**Acot5 Acyl-coenzyme A thioesterase 5 in Mus musculus**

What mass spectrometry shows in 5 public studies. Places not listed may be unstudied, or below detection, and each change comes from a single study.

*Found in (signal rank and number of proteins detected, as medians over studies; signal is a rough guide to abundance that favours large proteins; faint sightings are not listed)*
- brain endothelial cells | rank 4800 of 7200 (1 study)
- brain | rank 5400 of 8300 (1 study)

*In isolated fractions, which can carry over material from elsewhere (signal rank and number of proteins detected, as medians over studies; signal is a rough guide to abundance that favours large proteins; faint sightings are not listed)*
- mesothelial cells, membranes | rank 200 of 6000 (1 study)

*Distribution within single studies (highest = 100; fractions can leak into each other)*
- fractions of 4T1 cells: blebbisomes 100

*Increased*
- Tmed6 knockdown vs control [mouse MIN6 pancreatic beta-cells]: 1.8× (n=4)